SKI8 (Antiviral protein SKI8) in Saccharomyces cerevisiae

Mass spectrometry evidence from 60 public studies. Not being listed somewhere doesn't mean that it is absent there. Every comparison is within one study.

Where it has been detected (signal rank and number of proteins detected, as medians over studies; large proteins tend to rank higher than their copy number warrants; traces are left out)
- cultured cells	no. 1500 of 3400 (59 studies, middle half 1200 to 1800)

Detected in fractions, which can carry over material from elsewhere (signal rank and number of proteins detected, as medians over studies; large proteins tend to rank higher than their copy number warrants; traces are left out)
- cultured cells, 78,000 g pellet	no. 530 of 2800 (1 study)
- cultured cells, crude membranes	no. 810 of 3500 (1 study)
- cultured cells, 24,000 g pellet	no. 1000 of 3400 (1 study)

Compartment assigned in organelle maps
- cytosol	yeast cells

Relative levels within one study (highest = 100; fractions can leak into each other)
- fractions of cultured cells: crude membranes 100, whole 71, ER membranes, Rtn1 immunoisolation 40, carbonate-washed membranes 30
- fractions of cultured cells: 78,000 g pellet 100, 24,000 g pellet 54, cytosol 36, 12,000 g pellet 31, down to 3,000 g pellet 17

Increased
- Saccharomyces cerevisiae cells | 42 °C for 60 min vs 25 °C, wild type | 2.6× (n=3)
- Saccharomyces cerevisiae cells | 37 °C for 60 min vs 25 °C, Hsf1-depleted Msn2/4-deleted cells | 2.3× (n=3)